# Bacillus subtilis yrhD Uncharacterized protein YrhD

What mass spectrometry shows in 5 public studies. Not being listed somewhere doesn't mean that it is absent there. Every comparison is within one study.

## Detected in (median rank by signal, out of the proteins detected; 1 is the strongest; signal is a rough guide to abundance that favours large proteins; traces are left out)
- cultured cells [#520 of 1700 (3 studies, 440 to 660)]

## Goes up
- 20 h vs 8 h of biofilm growth [pellicle biofilm of Bacillus subtilis NCIB 3610]: 4.1× (n=3)

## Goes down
- subtilin-induced IsaA production (2 h) vs non-induced [cytosolic fraction of Bacillus subtilis 168 carrying pRAG3::isaA grown in LB medium]: quantified only in non-induced (n=3)
- 3% ethanol (60 min) vs untreated [Bacillus subtilis PY79 wild-type cells]: 1.8× (n=3)
- 3% ethanol (60 min) vs untreated, in stressosome deletion strain [Bacillus subtilis PY79 cells with clean deletion of rsbRA-rsbS and all other stressosome components]: 1.7× (n=3)